# SDE2 – Splicing regulator SDE2, Homo sapiens (entries 1 to 192 of 385)

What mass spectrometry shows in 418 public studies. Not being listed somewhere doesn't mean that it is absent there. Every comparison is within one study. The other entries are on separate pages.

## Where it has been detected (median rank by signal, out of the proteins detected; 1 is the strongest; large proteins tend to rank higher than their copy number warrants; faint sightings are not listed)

  Flp-In 293 cells: rank 360 of 7700 (1 study)
  HEK293 Flp-In cells: rank 750 of 8400 (1 study)
  EGI-1 cells: rank 1000 of 5800 (1 study)
  hematopoietic stem cells: rank 930 of 3500 (1 study)
  Flp-In T-REx 293 cells: rank 1500 of 8300 (1 study)
  imBMEP-A cells: rank 1100 of 3500 (1 study)
  embryoid bodies: rank 1600 of 7200 (1 study)
  NALM-6 cells: rank 1800 of 8100 (1 study)
  OCI-Ly1 cells: rank 1800 of 7900 (1 study)
  cancer cell lines: rank 2000 of 7300 (1 study)
  T-ALL cells: rank 2100 of 7500 (1 study)
  MD55A3 cells: rank 2100 of 7700 (1 study)
  A375R cells: rank 1900 of 5600 (1 study)
  bone marrow plasma cells: rank 2000 of 5900 (1 study)
  KBM-7 cells: rank 2300 of 7500 (1 study)
  Burkitt lymphoma tumor: rank 1900 of 4900 (1 study)
  BeWo b30 cells: rank 1700 of 4000 (1 study)
  SEM cells: rank 2400 of 8100 (1 study)
  SNU-C5 cells (Homo sapiens with Escherichia coli): rank 2700 of 9100 (1 study)
  HaCaT cells (Homo sapiens with Human alphaherpesvirus 1): rank 2100 of 5800 (1 study)
  KM12SM cells: rank 2300 of 6700 (1 study)
  SNU-C5 cells: rank 2500 of 8000 (1 study)
  293T cells (Homo sapiens with Severe acute respiratory syndrome coronavirus 2): rank 2500 of 7600 (1 study)
  KMS-34 cells: rank 2000 of 4700 (1 study)
  293T cells: rank 2600 of 7600 (1 study)
  RPE-1 cells: rank 2100 of 4600 (1 study)
  A549 cells (Homo sapiens with Influenza A virus): rank 2900 of 8800 (2 studies, 2400 to 3400)
  Caco-2 cells: rank 2600 of 7100 (2 studies, 430 to 4900)
  Jurkat cells: rank 2500 of 6500 (13 studies, middle half 2200 to 3000)
  embryonic stem cells: rank 2800 of 8100 (4 studies, 2000 to 3500)
  HEK293T cells (Homo sapiens with Severe acute respiratory syndrome coronavirus 2): rank 2300 of 5200 (1 study)
  143B cells: rank 2100 of 4500 (1 study)
  K029A cells: rank 2600 of 6600 (1 study)
  Huh7 cells (Homo sapiens with Severe acute respiratory syndrome coronavirus 2): rank 2800 of 7600 (1 study)
  PANC-1 cells: rank 2900 of 7800 (3 studies, 2200 to 5100)
  HT-1080 cells: rank 2600 of 6500 (2 studies, 1700 to 3600)
  tumor pericytes: rank 2500 of 5600 (1 study)
  HaCaT cells: rank 3000 of 8400 (3 studies, 2100 to 3800)
  ERα-CALUX cells: rank 2300 of 4700 (1 study)
  giant cell tumor of bone cells: rank 2800 of 7000 (1 study)
  LNCaP AI cells: rank 2700 of 6700 (1 study)
  osteosarcoma cells: rank 2800 of 7100 (1 study)
  lymphoma cell lines: rank 3200 of 9100 (1 study)
  cultured breast cell line: rank 2800 of 6900 (1 study)
  RKO cells: rank 2900 of 7100 (4 studies, 1800 to 3800)
  H460 cells: rank 2700 of 6500 (1 study)
  foreskin fibroblasts: rank 2900 of 7200 (1 study)
  SH-SY5Y cells: rank 3000 of 7500 (11 studies, middle half 2500 to 4000)
  A549-ACE2 cells: rank 2600 of 5700 (2 studies, 2500 to 2800)
  H4 cells: rank 2500 of 5100 (1 study)
  Ewing sarcoma cells: rank 3000 of 7300 (1 study)
  A375 cells: rank 2900 of 6500 (8 studies, middle half 2100 to 3800)
  HEK293 cells: rank 3000 of 7100 (28 studies, middle half 2400 to 3800)
  prostate cancer cells: rank 3500 of 9600 (1 study)
  OCI-AML3 cells: rank 2400 of 4500 (2 studies, 1400 to 3400)
  A549-ACE2 cells (Homo sapiens with Severe acute respiratory syndrome coronavirus 2): rank 2700 of 5700 (2 studies, 2600 to 2800)
  CD4+ T cells: rank 3200 of 7700 (1 study)
  CHME3 cells: rank 2200 of 3800 (1 study)
  SK-N-BE(2) cells: rank 2900 of 6600 (2 studies, 2800 to 3000)
  SK-N-BE(2) cells (Homo sapiens with Human alphaherpesvirus 3): rank 2700 of 5600 (1 study)
  melanoma: rank 3100 of 7400 (2 studies, 2600 to 3700)
  HEK293T cells: rank 2800 of 5800 (27 studies, middle half 2200 to 3200)
  A549-hACE2 cells (Homo sapiens with Severe acute respiratory syndrome coronavirus 2): rank 3000 of 6700 (1 study)
  OVCAR-8 cells: rank 2900 of 6300 (2 studies, 2600 to 3200)
  Kasumi-1 cells: rank 2400 of 4200 (3 studies, 1600 to 3900)
  A549-hACE2 cells: rank 3000 of 6700 (1 study)
  KM12C cells: rank 3100 of 6800 (1 study)
  NCI-H929 cells: rank 3500 of 8500 (1 study)
  MIA PaCa-2 cells: rank 2900 of 6100 (5 studies, 2500 to 3800)
  U2OS cells: rank 3300 of 7600 (5 studies, 3000 to 4800)
  22Rv1 cells: rank 3100 of 6700 (3 studies, 3100 to 4400)
  HAP1 cells: rank 3200 of 7100 (11 studies, middle half 2700 to 4000)
  IMR-90 cells: rank 3300 of 7500 (1 study)
  NLF cells: rank 2300 of 3600 (1 study)
  fibroblasts (Homo sapiens with Human betaherpesvirus 5): rank 3100 of 6900 (1 study)
  MEL202 R625G-DEG cells: rank 3400 of 7900 (1 study)
  cartilage chondrocytes: rank 2100 of 3100 (1 study)
  A431 cells: rank 3400 of 8000 (2 studies, 3100 to 3700)
  A549 cells (Homo sapiens with Simian adenovirus Y25 with Severe acute respiratory syndrome coronavirus 2): rank 3000 of 6400 (1 study)
  UM-UC-3 cells: rank 2700 of 5200 (1 study)
  T-REx-293 cells: rank 3600 of 8900 (1 study)
  HFFF-TERT fibroblasts (Homo sapiens with Human betaherpesvirus 5): rank 3200 of 7000 (2 studies, 2900 to 3500)
  MCF10A cells: rank 3300 of 7300 (4 studies, 2500 to 3700)
  KG-1a cells: rank 3000 of 6000 (1 study)
  RC-K8 cells: rank 3400 of 7800 (1 study)
  KM12 cells: rank 2500 of 4300 (1 study)
  PC-3 cells: rank 3400 of 7500 (3 studies, 3200 to 4000)
  AC16 cells (Homo sapiens with Severe acute respiratory syndrome coronavirus 2): rank 2600 of 4400 (1 study)
  HFFF2 cells (Homo sapiens with Human betaherpesvirus 5): rank 3200 of 6800 (1 study)
  SW480 cells: rank 3500 of 7900 (5 studies, 2600 to 4900)
  pluripotent stem cells: rank 3000 of 5600 (1 study)
  Panc 10.05 cells: rank 2900 of 5500 (1 study)
  colon cancer cells: rank 3100 of 6100 (1 study)
  LS180 cells: rank 4200 of 11000 (1 study)
  peripheral blood leukocytes: rank 2500 of 4100 (1 study)
  SiHa cells (Homo sapiens with Human papillomavirus type 16): rank 2500 of 3900 (1 study)
  KG-1 cells: rank 3100 of 6000 (1 study)
  mesenchymal stem cells: rank 3300 of 6900 (2 studies, 3300 to 3400)
  Merkel cell carcinoma xenograft tumor (Homo sapiens with Mus musculus): rank 4200 of 11000 (1 study)
  MOLT-4 cells: rank 3000 of 5600 (2 studies, 2800 to 3200)
  bone marrow mesenchymal stem cells: rank 3400 of 7100 (1 study)
  Ishikawa cells: rank 3400 of 6800 (1 study)
  tumor: rank 3200 of 6200 (1 study)
  K562 cells: rank 3400 of 7100 (12 studies, middle half 2100 to 4000)
  induced regulatory T cells: rank 2400 of 3500 (1 study)
  SW480 and SW620 cells: rank 2500 of 3700 (1 study)
  SIG-M5 cells: rank 3100 of 5800 (1 study)
  HepG2 cells: rank 3600 of 7800 (9 studies, middle half 3200 to 4500)
  LS1034 cells: rank 3600 of 7900 (1 study)
  MV4-11 cells: rank 3400 of 6700 (4 studies, 1700 to 5200)
  iPSC-derived dopaminergic neurons: rank 3800 of 8800 (1 study)
  memory T cells: rank 3100 of 5500 (1 study)
  trophectoderm-like cells: rank 3800 of 8600 (1 study)
  HMy2.C1R cells: rank 3600 of 7700 (1 study)
  HCT116 cells: rank 3400 of 6700 (14 studies, middle half 2600 to 4000)
  HLE-B3 cells: rank 2800 of 4600 (1 study)
  RPMI-8226 cells: rank 3300 of 6200 (2 studies, 2900 to 3700)
  NB4 cells: rank 3200 of 6000 (1 study)
  T cells: rank 2700 of 4000 (3 studies, 2600 to 2800)
  SW620 cells: rank 3500 of 6800 (3 studies, 1900 to 3900)
  EBC-1 cells: rank 3600 of 7100 (1 study)
  leukemic stem/progenitor cells: rank 3800 of 7800 (1 study)
  A549 cells: rank 3700 of 7400 (14 studies, middle half 3200 to 4400)
  naive T cells: rank 3100 of 5400 (1 study)
  JJN-3 cells: rank 3900 of 8400 (1 study)
  OCI-AML2 cells: rank 3100 of 5200 (2 studies, 2800 to 3400)
  lung tumor: rank 3500 of 6800 (2 studies, 2700 to 4300)
  BLM cells: rank 3800 of 7700 (1 study)
  SK-MEL-147 cells: rank 3800 of 8000 (1 study)
  MM.1S cells: rank 3400 of 6400 (6 studies, 2300 to 3800)
  THP-1 macrophages: rank 3300 of 6000 (2 studies, 2600 to 4100)
  DAOY cells: rank 3600 of 7000 (1 study)
  colon organoids: rank 3700 of 7500 (1 study)
  MDA-MB-468 cells: rank 4100 of 8800 (2 studies, 3800 to 4300)
  pleura: rank 3200 of 5500 (1 study)
  AML cells: rank 3400 of 6000 (3 studies, 3300 to 3600)
  SUM159PT cells: rank 3600 of 6800 (2 studies, 3200 to 4100)
  U-87 MG cells: rank 3900 of 7900 (2 studies, 3800 to 4100)
  MFM223 and MDA-MB-231 cells: rank 3700 of 6900 (1 study)
  LM2 cells: rank 3800 of 7400 (1 study)
  SKM-1 cells: rank 3500 of 6000 (1 study)
  KM12L4a cells: rank 3400 of 5600 (1 study)
  BT-549 cells: rank 3800 of 7200 (2 studies, 3600 to 4000)
  PLB-985 cells: rank 3500 of 5900 (1 study)
  Huh7 cells: rank 3900 of 7500 (8 studies, middle half 3400 to 4100)
  GSC456 glioblastoma stem cells: rank 3800 of 7000 (1 study)
  KYSE-270 cells: rank 4100 of 8300 (1 study)
  VCaP cells: rank 3800 of 7100 (1 study)
  Huh7 cells (Homo sapiens with SARS coronavirus): rank 3700 of 6500 (1 study)
  Mast97 cells: rank 4300 of 8700 (1 study)
  choroid plexus organoids: rank 3600 of 6300 (1 study)
  CD34+ hematopoietic stem/progenitor cells: rank 3800 of 7000 (1 study)
  peripheral blood mononuclear cells: rank 3600 of 6300 (3 studies, 3100 to 3700)
  ovarian tumor: rank 4100 of 8100 (2 studies, 3800 to 4400)
  osteoblasts: rank 3800 of 7100 (1 study)
  THP-1 cells: rank 3600 of 6100 (5 studies, 1700 to 4200)
  iPSC-derived retinal pigment epithelium: rank 4000 of 7600 (1 study)
  BE(2)-C cells: rank 4000 of 7400 (1 study)
  A1847 cells: rank 3000 of 4400 (1 study)
  T47D cells: rank 3800 of 6900 (1 study)
  luminal progenitor cells: rank 3500 of 5800 (1 study)
  U-937 cells: rank 3600 of 6100 (4 studies, 1700 to 4200)
  Huh7 xenograft tumor (Homo sapiens with Mus musculus): rank 3100 of 4400 (1 study)
  PL-21 cells: rank 3500 of 5700 (1 study)
  DLD-1 cells: rank 4500 of 9300 (2 studies, 4000 to 4900)
  ovarian clear cell carcinoma cells: rank 3700 of 6100 (1 study)
  lung: rank 4600 of 9800 (2 studies, 4600 to 4700)
  induced pluripotent stem cells: rank 4100 of 7800 (10 studies, middle half 3800 to 4900)
  SK-MEL-28 cells: rank 4900 of 11000 (1 study)
  WM239A cells: rank 4000 of 7200 (1 study)
  AsPC-1 cells: rank 3800 of 6700 (1 study)
  fibroblasts (Homo sapiens with human cytomegalovirus): rank 3800 of 6600 (1 study)
  OCI-AML5 cells: rank 3600 of 5900 (1 study)
  NCI-H1568 cells: rank 4000 of 7200 (1 study)
  differentiated neural progenitor cells: rank 3600 of 5900 (1 study)
  TT cells: rank 4200 of 8100 (1 study)
  cultured cancer cells: rank 4300 of 8300 (1 study)
  stem cell-derived islets: rank 3300 of 4700 (1 study)
  mobilized peripheral blood CD34+ cells: rank 4400 of 8300 (1 study)
  MAST109 cells: rank 4500 of 8700 (1 study)
  QBI-293 cells: rank 4000 of 7000 (1 study)
  SET-2 cells: rank 3700 of 5900 (1 study)
  HMC3 cells: rank 4300 of 8100 (2 studies, 3900 to 4800)
  JeKo-1 cells: rank 3600 of 5500 (1 study)
  breast tumor: rank 4000 of 6700 (1 study)
  CD4+ CAR-T cells: rank 3400 of 5100 (1 study)
  KCNR cells: rank 4500 of 8700 (1 study)
  iPSC-derived astrocytes (Homo sapiens with JC polyomavirus): rank 4200 of 7600 (1 study)
  RS4;11 cells: rank 3700 of 5800 (1 study)
  SU.86.86 cells: rank 4300 of 7900 (1 study)
  LS174T cells: rank 3700 of 6000 (1 study)
  MDA-MB-231 cells: rank 3900 of 6600 (11 studies, middle half 3100 to 4100)